**Polar metabolites in stool from healthy adult human donors**

Stool was collected at home from healthy adult donors whose microbiota were later transplanted into germ-free and antibiotic-treated mice to build a humanized-microbiome model of colorectal cancer. The frozen stool was cryogenically milled and extracted with water, and the proteins and phospholipids were removed. The extract was then profiled by hydrophilic interaction liquid chromatography–mass spectrometry, which favours small polar compounds such as amino acids, organic acids and nucleobases.

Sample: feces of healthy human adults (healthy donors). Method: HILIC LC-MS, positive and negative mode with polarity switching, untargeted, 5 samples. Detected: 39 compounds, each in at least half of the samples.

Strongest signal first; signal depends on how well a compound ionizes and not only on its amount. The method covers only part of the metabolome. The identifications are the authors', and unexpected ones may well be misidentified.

| rank | molecule |
| --- | --- |
| 1 | Betaine |
| 2 | Choline |
| 3 | Isoleucine |
| 4 | Glutamic acid |
| 5 | Proline |
| 6 | Phenylalanine |
| 7 | Valine |
| 8 | Creatinine |
| 9 | Citrulline |
| 10 | Arginine |
| 11 | Lactic acid |
| 12 | Glutamine |
| 13 | Uracil |
| 14 | Methionine |
| 15 | Malic acid |
| 16 | Carnitine |
| 17 | Tyrosine |
| 18 | N-Acetylaspartic acid |
| 19 | Lysine |
| 20 | 2-Hydroxyglutaric acid |
| 21 | Creatine |
| 22 | Histidine |
| 23 | Adenine |
| 24 | Threonine |
| 25 | 2-Oxoglutaric acid |
| 26 | Nicotinic acid |
| 27 | Pantothenic acid |
| 28 | Serine |
| 29 | Pyridoxine |
| 30 | Fumaric acid |
| 31 | Cytosine |
| 32 | Taurine |
| 33 | Tryptophan |
| 34 | Indole-3-acrylic acid |
| 35 | 2-Oxobutyric acid |
| 36 | 2-Hydroxybutyric acid |
| 37 | Guanine |
| 38 | Kynurenic acid |
| 39 | Asparagine |

Free amino acids are the largest group in the list, consistent with bacterial protein breakdown in the colon, while betaine and choline rank highest. Microbial fermentation and host-derived products also appear, including lactic acid, creatinine, citrulline and indole-3-acrylic acid. Signal intensity in untargeted mass spectrometry also depends on how well each compound ionizes, so the order is only a rough guide to relative amounts.